**Danio rerio wdr46 (WD repeat-containing protein 46) [Q6PGU5]**

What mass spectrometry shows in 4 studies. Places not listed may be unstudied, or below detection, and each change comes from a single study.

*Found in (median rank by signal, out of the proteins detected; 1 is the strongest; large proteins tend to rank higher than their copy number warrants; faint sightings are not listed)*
PAC2 cells — #2600 of 6400 (1 study)
liver — #3000 of 5200 (1 study)
larval trunk — #3800 of 6800 (1 study)
larva — #4100 of 6000 (1 study)

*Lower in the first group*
day 28 (late stationary phase) vs day 4 (early exponential phase) [zebrafish PAC2 embryonic cell line cultured cells]: 1.9× (n=3)
day 18 (early stationary phase) vs day 7 (mid-exponential phase) [zebrafish PAC2 embryonic cell line cultured cells]: 1.7× (n=3)